F-box DNA helicase 1 (Fbh1), Mus musculus

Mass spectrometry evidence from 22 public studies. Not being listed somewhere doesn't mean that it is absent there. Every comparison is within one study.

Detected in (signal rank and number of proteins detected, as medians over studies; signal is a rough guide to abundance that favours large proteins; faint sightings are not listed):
cardiac outflow tract [no. 1100 of 6200 (1 study)]
3T3-L1 adipocytes [no. 1400 of 3000 (1 study)]
cultured microglia [no. 2700 of 7000 (1 study)]
embryo head [no. 3800 of 7400 (1 study)]
IMG microglial cells [no. 4300 of 7300 (1 study)]
microglia [no. 4300 of 7200 (2 studies, 4200 to 4500)]
spermatocytes [no. 4300 of 7000 (1 study)]
spinal cord macrophages [no. 5100 of 8400 (1 study)]
ML-1 cells [no. 4800 of 7100 (1 study)]
spermatogonia [no. 5000 of 7300 (1 study)]
Th2 cells [no. 5000 of 7200 (1 study)]
ovary [no. 5300 of 7900 (1 study)]
spinal cord stem cell cultures [no. 5200 of 7700 (1 study)]
lung [no. 5900 of 9700 (1 study)]
brown adipose tissue [no. 5500 of 7900 (1 study)]
subcutaneous adipose tissue [no. 5800 of 8700 (1 study)]
visceral adipose tissue [no. 6000 of 8700 (1 study)]
glomeruli [no. 6500 of 9700 (1 study)]

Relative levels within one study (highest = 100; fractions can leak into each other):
cultured microglia 100, microglia 17, BV-2 cells 3

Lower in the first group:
Compound 27 Elovl1 inhibitor (5 days) vs vehicle, in cytoplasmic fraction of bone marrow cells from INR leukemic mice co-cultured with bone marrow endothelial cells: 1.5× (n=3)
NMDA-induced chemical LTD vs untreated, in primary cortical neurons cultured from E16.5 C57BL/6 mouse embryos: 1.3× (n=4)
Usp30 knockout vs wild type, both restimulated with anti-CD3 for 4.5 h plus cycloheximide, in in vitro activated cytotoxic T lymphocytes from mouse, maintained in IL-2: 1.5× (n=4)
200 nM halofuginone (5 h) vs untreated, in eIF2α S/S cells, in mouse embryonic fibroblasts with wild-type eIF2α (S/S): 1.7× (n=2)
200 nM halofuginone (5 h) vs untreated, in eIF2α A/A cells, in mouse embryonic fibroblasts with non-phosphorylatable eIF2α (S51A, A/A): 2.1× (n=2)
6-AN/Cys@ZIF-8 (24 h) vs untreated, in mouse Hepa1-6 hepatoma cells: 2.4× (n=4)
round spermatids vs late diplotene spermatocytes, in sorted male germ cells from mouse testis: 7.8× (n=3)
zygotene vs leptotene spermatocytes, in sorted male germ cells from mouse testis: 3.7× (n=3)

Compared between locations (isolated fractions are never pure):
Lgr5-high cells vs Lgr5-low cells, in Mus musculus: 4.4× lower (n=12)

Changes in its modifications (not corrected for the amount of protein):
S167 phosphorylation (Q8K2I9): dexamethasone vs untreated, both insulin-stimulated, in mouse 3T3-L1 adipocytes differentiated in culture: 2.7× lower (n=4)
S167 phosphorylation (Q8K2I9): TNF vs untreated, both insulin-stimulated, in mouse 3T3-L1 adipocytes differentiated in culture: 2.3× lower (n=4)
S172 phosphorylation (Q8K2I9): dexamethasone vs untreated, both insulin-stimulated, in mouse 3T3-L1 adipocytes differentiated in culture: 3.1× lower (n=4)
S172 phosphorylation (Q8K2I9): dexamethasone vs untreated, both unstimulated, in mouse 3T3-L1 adipocytes differentiated in culture: 2.9× lower (n=4)
S172 phosphorylation (Q8K2I9): TNF vs untreated, both unstimulated, in mouse 3T3-L1 adipocytes differentiated in culture: 2.1× lower (n=4)
S172 phosphorylation (Q8K2I9): HBSS starvation (1 h) vs fed DMEM, in ULK1-re-expressing cells, in ULK1/ULK2 double knockout mouse embryonic fibroblasts: 2.1× higher (n=5)